# YGR021W, Probable transcriptional regulatory protein HAH1 in Saccharomyces cerevisiae [P53212]

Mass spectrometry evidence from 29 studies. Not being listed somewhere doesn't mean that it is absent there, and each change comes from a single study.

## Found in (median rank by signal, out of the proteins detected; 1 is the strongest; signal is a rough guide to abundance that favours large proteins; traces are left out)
  cultured cells — #1700 of 3700 (21 studies, middle half 1300 to 1900)
  colonies — #1600 of 2500 (1 study)

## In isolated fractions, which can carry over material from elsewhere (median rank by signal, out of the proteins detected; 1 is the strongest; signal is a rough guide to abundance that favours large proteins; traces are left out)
  cultured cells, mitochondria — #580 of 2800 (3 studies, 240 to 700)

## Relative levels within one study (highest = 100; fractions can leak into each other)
  fractions of cultured cells: 3,000 g pellet 100, 1,000 g pellet 66, 6,000 g pellet 22

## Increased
  rpn4 deletion vs wild type, both untreated, in wild-type Saccharomyces cerevisiae cells grown in SCD medium: 1.7-fold (n=4)
  desiccated and rehydrated soluble fraction vs total lysate, in clarified lysate of Saccharomyces cerevisiae BY4742 cells from log-phase culture: 1.8-fold (n=3)

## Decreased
  2 h recovery vs YPE growth, wild type, in Saccharomyces cerevisiae cells: 1.8-fold (n=3)
  10 h vs 0 h in sporulation medium, in diploid SK1 budding yeast cells: 1.7-fold (n=3)

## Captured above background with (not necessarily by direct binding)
  Phb2-FLAG pull-down vs untagged wild-type control, LDS elution, in anti-FLAG pull-downs from lysed mitochondria of Saccharomyces cerevisiae: quantified only in Phb2-FLAG (n=3)

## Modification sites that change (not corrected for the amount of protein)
  S17 phosphorylation (P53212): nitrogen starvation vs exponential growth, wild type, in Saccharomyces cerevisiae wild-type cells grown in synthetic dextrose complete medium: 6.7-fold lower (n=6)